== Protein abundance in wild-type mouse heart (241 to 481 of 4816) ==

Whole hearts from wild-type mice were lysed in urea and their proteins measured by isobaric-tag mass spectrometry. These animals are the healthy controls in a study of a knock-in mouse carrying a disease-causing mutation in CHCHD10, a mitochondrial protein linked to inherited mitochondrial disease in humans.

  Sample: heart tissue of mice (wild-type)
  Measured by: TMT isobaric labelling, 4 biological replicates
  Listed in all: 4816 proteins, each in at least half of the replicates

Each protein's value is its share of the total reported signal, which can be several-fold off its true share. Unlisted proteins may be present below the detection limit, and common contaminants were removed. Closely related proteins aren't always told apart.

  Propionyl-CoA carboxylase beta chain, mitochondrial (Pccb) — 0.048%
  Cofilin-2 (Cfl2) — 0.048%
  Elongation factor 1-gamma (Eef1g) — 0.048%
  Gelsolin (Gsn) — 0.048%
  Nexilin (Nexn) — 0.047%
  Isoleucine--tRNA ligase, mitochondrial (Iars2) — 0.047%
  NADH:ubiquinone oxidoreductase core subunit V3 (Ndufv3) — 0.047%
  NADH dehydrogenase [ubiquinone] 1 alpha subcomplex subunit 5 (Ndufa5) — 0.047%
  Heat shock protein 75 kDa, mitochondrial (Trap1) — 0.047%
  Calmodulin-3 (Calm3/Calm2/Calm1/…) — 0.047%
  Plasminogen (Plg) — 0.047%
  NADH dehydrogenase [ubiquinone] 1 beta subcomplex subunit 4 (Ndufb4) — 0.047%
  NADH dehydrogenase [ubiquinone] 1 beta subcomplex subunit 6 (Ndufb6) — 0.047%
  NADH dehydrogenase [ubiquinone] 1 alpha subcomplex subunit 12 (Ndufa12) — 0.047%
  Actin, cytoplasmic 1 (Actb) — 0.046%
  Four and a half LIM domains protein 2 (Fhl2) — 0.046%
  3-hydroxyacyl-CoA dehydrogenase type-2 (Hsd17b10) — 0.046%
  Phosphoglycerate kinase 1 (Pgk1) — 0.046%
  Nucleolin (Ncl) — 0.046%
  Short/branched chain specific acyl-CoA dehydrogenase, mitochondrial (Acadsb) — 0.046%
  Galectin-1 (Lgals1) — 0.046%
  Complex I assembly factor ACAD9, mitochondrial (Acad9) — 0.046%
  Mitochondrial proton/calcium exchanger protein (Letm1) — 0.046%
  NADH dehydrogenase [ubiquinone] 1 alpha subcomplex subunit 2 (Ndufa2) — 0.046%
  Mitochondrial inner membrane m-AAA protease component AFG3L2 (Afg3l2) — 0.046%
  Aldehyde dehydrogenase, mitochondrial (Aldh2) — 0.046%
  Dihydropyrimidinase-related protein 2 (Dpysl2) — 0.045%
  Histone H3.3 (H3-3a/H3-5) — 0.045%
  NADH dehydrogenase [ubiquinone] 1 alpha subcomplex subunit 6 (Ndufa6) — 0.045%
  Glutamine amidotransferase-like class 1 domain-containing protein 3, mitochondrial (Gatd3) — 0.044%
  Acyl carrier protein, mitochondrial (Ndufab1) — 0.044%
  Collagen alpha-3(VI) chain (Col6a3) — 0.044%
  Thioredoxin-dependent peroxide reductase, mitochondrial (Prdx3) — 0.044%
  Histone-lysine N-methyltransferase Smyd1 (Smyd1) — 0.044%
  ATP synthase F(0) complex subunit g, mitochondrial (Atp5mg) — 0.042%
  PDZ and LIM domain protein 5 (Pdlim5) — 0.042%
  Atypical kinase COQ8A, mitochondrial (Coq8a) — 0.042%
  Triosephosphate isomerase (Tpi1) — 0.042%
  ATP synthase F(0) complex subunit k, mitochondrial (Atp5mk) — 0.042%
  Peroxiredoxin-1 (Prdx1) — 0.042%
  Eukaryotic initiation factor 4A-II (Eif4a2) — 0.041%
  Methylmalonyl-CoA mutase, mitochondrial (Mmut) — 0.041%
  Tropomyosin alpha-4 chain (Tpm4) — 0.041%
  Catalase (Cat) — 0.041%
  Methylglutaconyl-CoA hydratase, mitochondrial (Auh) — 0.041%
  Delta-1-pyrroline-5-carboxylate dehydrogenase, mitochondrial (Aldh4a1) — 0.04%
  Mitochondrial pyruvate carrier 2 (Mpc2) — 0.04%
  Succinate--CoA ligase [GDP-forming] subunit beta, mitochondrial (Suclg2) — 0.04%
  Peroxisomal acyl-coenzyme A oxidase 1 (Acox1) — 0.04%
  Neurofilament light polypeptide (Nefl) — 0.04%
  2',3'-cyclic-nucleotide 3'-phosphodiesterase (Cnp) — 0.04%
  NADH dehydrogenase [ubiquinone] iron-sulfur protein 5 (Ndufs5) — 0.04%
  Tropomodulin-1 (Tmod1) — 0.04%
  Dystrophin (Dmd) — 0.039%
  Glucose-6-phosphate isomerase (Gpi) — 0.039%
  EH domain-containing protein 4 (Ehd4) — 0.039%
  Adenylate kinase isoenzyme 1 (Ak1) — 0.039%
  Methylcrotonoyl-CoA carboxylase beta chain, mitochondrial (Mccc2) — 0.039%
  Fibronectin (Fn1) — 0.039%
  Peroxiredoxin-5, mitochondrial (Prdx5) — 0.039%
  Dynamin-1-like protein (Dnm1l) — 0.039%
  Glutathione S-transferase kappa 1 (Gstk1) — 0.038%
  Polyadenylate-binding protein (Pabpc4) — 0.038%
  T-complex protein 1 subunit delta (Cct4) — 0.038%
  Ubiquitin-like modifier-activating enzyme 1 (Uba1) — 0.038%
  Fibrinogen gamma chain (Fgg) — 0.038%
  Citramalyl-CoA lyase, mitochondrial (Clybl) — 0.038%
  Sorbin and SH3 domain-containing protein 2 (Sorbs2) — 0.038%
  NADH dehydrogenase [ubiquinone] 1 beta subcomplex subunit 11, mitochondrial (Ndufb11) — 0.038%
  Myelin proteolipid protein (Plp1) — 0.038%
  Heterogeneous nuclear ribonucleoprotein M (Hnrnpm) — 0.037%
  Acyl-CoA-binding protein (Dbi) — 0.037%
  Platelet glycoprotein 4 (Cd36) — 0.037%
  Voltage-dependent calcium channel subunit alpha-2/delta-1 (Cacna2d1) — 0.037%
  2-oxoisovalerate dehydrogenase subunit alpha, mitochondrial (Bckdha) — 0.037%
  DNA damage-binding protein 1 (Ddb1) — 0.037%
  CDGSH iron-sulfur domain-containing protein 1 (Cisd1) — 0.037%
  Pyruvate carboxylase, mitochondrial (Pc) — 0.036%
  Sterol carrier protein 2 (Scp2) — 0.036%
  UTP--glucose-1-phosphate uridylyltransferase (Ugp2) — 0.036%
  Heterogeneous nuclear ribonucleoprotein K (Hnrnpk) — 0.036%
  Glutathione S-transferase Mu 1 (Gstm1) — 0.036%
  Protein disulfide-isomerase (P4hb) — 0.036%
  Peptidyl-prolyl cis-trans isomerase A (Ppia) — 0.035%
  Caveolae-associated protein 2 (Cavin2) — 0.035%
  14-3-3 protein gamma (Ywhag) — 0.035%
  T-complex protein 1 subunit epsilon (Cct5) — 0.035%
  T-complex protein 1 subunit theta (Cct8) — 0.035%
  Elongation factor 1-delta (Eef1d) — 0.034%
  Mitochondrial import inner membrane translocase subunit TIM44 (Timm44) — 0.034%
  small monomeric GTPase (Rab1a) — 0.034%
  F-actin-capping protein subunit beta (Capzb) — 0.034%
  Heterogeneous nuclear ribonucleoprotein U (Hnrnpu) — 0.034%
  Decorin (Dcn) — 0.034%
  3-hydroxyisobutyryl-CoA hydrolase, mitochondrial (Hibch) — 0.034%
  Creatine kinase B-type (Ckb) — 0.033%
  Heat shock protein HSP 90-alpha (Hsp90aa1) — 0.033%
  Murinoglobulin-1 (Mug1) — 0.033%
  T-complex protein 1 subunit beta (Cct2) — 0.033%
  D-beta-hydroxybutyrate dehydrogenase, mitochondrial (Bdh1) — 0.033%
  Peptidyl-prolyl cis-trans isomerase F, mitochondrial (Ppif) — 0.033%
  Laminin subunit alpha-4 (Lama4) — 0.033%
  Metaxin-2 (Mtx2) — 0.033%
  Alpha-1-antitrypsin 1-3 (Serpina1c) — 0.033%
  Presequence protease, mitochondrial (Pitrm1) — 0.032%
  Translationally-controlled tumor protein (Tpt1) — 0.032%
  EH domain-containing protein 1 (Ehd1) — 0.032%
  NADH-ubiquinone oxidoreductase chain 5 (Mtnd5) — 0.032%
  Phosphoglucomutase-1 (Pgm1) — 0.032%
  Annexin A2 (Anxa2) — 0.032%
  Cytochrome c oxidase subunit 7A2, mitochondrial (Cox7a2) — 0.032%
  26S proteasome regulatory subunit 6A (Psmc3) — 0.032%
  Lamin-B2 (Lmnb2) — 0.032%
  Eukaryotic translation initiation factor 5A-1 (Eif5a) — 0.032%
  Heat shock protein beta-1 (Hspb1) — 0.031%
  Vitamin D-binding protein (Gc) — 0.031%
  26S proteasome non-ATPase regulatory subunit 2 (Psmd2) — 0.031%
  Dynamin-1 (Dnm1) — 0.031%
  Mitochondrial pyruvate carrier 1 (Mpc1) — 0.031%
  F-actin-capping protein subunit alpha-2 (Capza2) — 0.031%
  Bifunctional glutamate/proline--tRNA ligase (Eprs1) — 0.031%
  Carbonic anhydrase 2 (Ca2) — 0.031%
  Superoxide dismutase [Cu-Zn] (Sod1) — 0.03%
  Succinate-semialdehyde dehydrogenase, mitochondrial (Aldh5a1) — 0.03%
  Sarcolemmal membrane-associated protein (Slmap) — 0.03%
  Calnexin (Canx) — 0.03%
  Eukaryotic translation initiation factor 3 subunit A (Eif3a) — 0.03%
  Cysteine-rich protein 2 (Crip2) — 0.03%
  Sorting and assembly machinery component 50 homolog (Samm50) — 0.03%
  Phosphoglucomutase-like protein 5 (Pgm5) — 0.03%
  Radixin (Rdx) — 0.03%
  WD repeat-containing protein 1 (Wdr1) — 0.03%
  Acyl-coenzyme A thioesterase 2, mitochondrial (Acot2) — 0.03%
  Fatty acid-binding protein, heart (Fabp3) — 0.029%
  Small ribosomal subunit protein eS1 (Rps3a) — 0.029%
  Large ribosomal subunit protein eL6 (Rpl6) — 0.029%
  Glutamine synthetase (Glul) — 0.029%
  Hemopexin (Hpx) — 0.029%
  Serpin H1 (Serpinh1) — 0.029%
  Inorganic pyrophosphatase 2, mitochondrial (Ppa2) — 0.029%
  AP-1 complex subunit beta-1 (Ap1b1) — 0.029%
  Ribosome-binding protein 1 (Rrbp1) — 0.029%
  Alpha-internexin (Ina) — 0.029%
  Nicotinamide phosphoribosyltransferase (Nampt) — 0.029%
  Large ribosomal subunit protein uL4 (Rpl4) — 0.029%
  Bifunctional epoxide hydrolase 2 (Ephx2) — 0.028%
  Heterogeneous nuclear ribonucleoprotein D0 (Hnrnpd) — 0.028%
  Histone H2A type 1-F (Hist1h2af/H2ac15/H2ac25/…) — 0.028%
  Elongation factor G, mitochondrial (Gfm1) — 0.028%
  26S proteasome non-ATPase regulatory subunit 1 (Psmd1) — 0.028%
  Nidogen-2 (Nid2) — 0.028%
  Adenylyl cyclase-associated protein 2 (Cap2) — 0.028%
  Carboxylesterase 1D (Ces1d) — 0.028%
  Prothrombin (F2) — 0.028%
  Cofilin-1 (Cfl1) — 0.028%
  Proteasome subunit alpha type-1 (Psma1) — 0.028%
  Nucleoside diphosphate kinase B (Nme2) — 0.027%
  NADH dehydrogenase [ubiquinone] 1 beta subcomplex subunit 3 (Ndufb3) — 0.027%
  Serpin B6 (Serpinb6) — 0.027%
  Complement factor H (Cfh) — 0.027%
  Apolipoprotein A-IV (Apoa4) — 0.027%
  Glutaryl-CoA dehydrogenase, mitochondrial (Gcdh) — 0.027%
  T-complex protein 1 subunit gamma (Cct3) — 0.027%
  Small ribosomal subunit protein eS7 (Rps7) — 0.027%
  Peroxiredoxin-6 (Prdx6) — 0.027%
  High mobility group protein B1 (Hmgb1) — 0.027%
  Transaldolase (Taldo1) — 0.027%
  Ubiquinone biosynthesis monooxygenase COQ6, mitochondrial (Coq6) — 0.027%
  Ankyrin-1 (Ank1) — 0.027%
  Troponin C, slow skeletal and cardiac muscles (Tnnc1) — 0.026%
  Small ribosomal subunit protein RACK1 (Rack1) — 0.026%
  Protein phosphatase 1 regulatory subunit 12B (Ppp1r12b) — 0.026%
  Perilipin-3 (Plin3) — 0.026%
  Cytochrome c oxidase subunit 7C, mitochondrial (Cox7c) — 0.026%
  Caveolae-associated protein 4 (Cavin4) — 0.026%
  Protein kinase C and casein kinase substrate in neurons protein 2 (Pacsin2) — 0.026%
  Heterogeneous nuclear ribonucleoprotein A3 (Hnrnpa3) — 0.026%
  Catenin alpha-1 (Ctnna1) — 0.026%
  Acyl-coenzyme A thioesterase 13 (Acot13) — 0.026%
  MICOS complex subunit Mic27 (Apool) — 0.026%
  Small ribosomal subunit protein uS4 (Rps9) — 0.026%
  Band 3 anion transport protein (Slc4a1) — 0.025%
  AP-2 complex subunit alpha-2 (Ap2a2) — 0.025%
  Syntaxin-binding protein 1 (Stxbp1) — 0.025%
  Peroxisomal multifunctional enzyme type 2 (Hsd17b4) — 0.025%
  Small ribosomal subunit protein eS10 (Rps10) — 0.025%
  Serine hydroxymethyltransferase, mitochondrial (Shmt2) — 0.025%
  Large ribosomal subunit protein uL11 (Rpl12) — 0.025%
  Alpha-actinin-1 (Actn1) — 0.025%
  Cadherin-13 (Cdh13) — 0.025%
  Transcription factor A, mitochondrial (Tfam) — 0.025%
  Tropomyosin beta chain (Tpm2) — 0.025%
  Serine/threonine-protein phosphatase 2A 65 kDa regulatory subunit A alpha isoform (Ppp2r1a) — 0.025%
  Thymosin beta-4 (Tmsb4x) — 0.025%
  Protein FAM162A (Fam162a) — 0.025%
  Adenylosuccinate synthetase isozyme 1 (Adss1) — 0.025%
  Small ribosomal subunit protein uS2 (Rpsa) — 0.025%
  Acetyl-coenzyme A synthetase 2-like, mitochondrial (Acss1) — 0.025%
  Fibrillin-1 (Fbn1) — 0.024%
  Ezrin (Ezr) — 0.024%
  Ras-related protein Rab-10 (Rab10) — 0.024%
  3-hydroxyisobutyrate dehydrogenase, mitochondrial (Hibadh) — 0.024%
  T-complex protein 1 subunit alpha (Tcp1) — 0.024%
  Protein unc-45 homolog B (Unc45b) — 0.024%
  Perilipin-4 (Plin4) — 0.024%
  Small ribosomal subunit protein eS6 (Rps6) — 0.024%
  Actin-binding LIM protein 1 (Ablim1) — 0.024%
  Cullin-associated NEDD8-dissociated protein 1 (Cand1) — 0.024%
  ATPase family AAA domain-containing protein 3A (Atad3a) — 0.024%
  Nucleophosmin (Npm1) — 0.024%
  Epimerase family protein SDR39U1 (Sdr39u1) — 0.023%
  Aspartate--tRNA ligase, cytoplasmic (Dars1) — 0.023%
  Small ribosomal subunit protein eS4 (Rps4x) — 0.023%
  Major vault protein (Mvp) — 0.023%
  NADH dehydrogenase [ubiquinone] 1 beta subcomplex subunit 8, mitochondrial (Ndufb8) — 0.023%
  Importin subunit beta-1 (Kpnb1) — 0.023%
  Vigilin (Hdlbp) — 0.023%
  Parkinson disease protein 7 homolog (Park7) — 0.023%
  Cysteine desulfurase (Nfs1) — 0.023%
  Sodium/potassium-transporting ATPase subunit alpha-2 (Atp1a2) — 0.022%
  Peptidyl-prolyl cis-trans isomerase FKBP3 (Fkbp3) — 0.022%
  Actin-related protein 2/3 complex subunit 2 (Arpc2) — 0.022%
  Vesicle-fusing ATPase (Nsf) — 0.022%
  Cytochrome b-c1 complex subunit 9 (Uqcr10) — 0.022%
  Branched-chain-amino-acid aminotransferase, mitochondrial (Bcat2) — 0.022%
  Apolipoprotein E (Apoe) — 0.022%
  Clathrin light chain B (Cltb) — 0.022%
  Malonyl-CoA decarboxylase, mitochondrial (Mlycd) — 0.022%
  Clustered mitochondria protein homolog (Cluh) — 0.022%
  Synapsin-1 (Syn1) — 0.022%
  V-type proton ATPase catalytic subunit A (Atp6v1a) — 0.022%
  Coiled-coil domain-containing protein 90B, mitochondrial (Ccdc90b) — 0.022%
  Mitochondrial 10-formyltetrahydrofolate dehydrogenase (Aldh1l2) — 0.021%
  [Pyruvate dehydrogenase (acetyl-transferring)] kinase isozyme 2, mitochondrial (Pdk2) — 0.021%
  Amine oxidase [flavin-containing] B (Maob) — 0.021%
  Dynactin subunit 1 (Dctn1) — 0.021%
  T-complex protein 1 subunit eta (Cct7) — 0.021%
  Inactive ADP-ribosyltransferase ARH2 (Adprhl1) — 0.021%
  Cytosol aminopeptidase (Lap3) — 0.021%
  Collagen alpha-2(VI) chain (Col6a2) — 0.021%
  BAG family molecular chaperone regulator 3 (Bag3) — 0.021%